## Mus musculus Gastrokine-3 (Gkn3) [Q9D0T7]

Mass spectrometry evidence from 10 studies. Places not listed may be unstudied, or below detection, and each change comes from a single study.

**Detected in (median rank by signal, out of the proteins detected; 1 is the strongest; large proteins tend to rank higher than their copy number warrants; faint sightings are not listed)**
cerebrospinal fluid [rank 450 of 1800 (5 studies, 360 to 620)]
gastric epithelial cells [rank 2000 of 4400 (1 study)]
stomach [rank 3200 of 7700 (3 studies, 1400 to 3700)]

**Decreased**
A30P alpha-synuclein transgenic vs wild type, at 18 months of age [cerebrospinal fluid of mice]: 2x (n=6)
18 months vs 3 months of age, A30P transgenic [cerebrospinal fluid of mice]: 2.3x (n=6)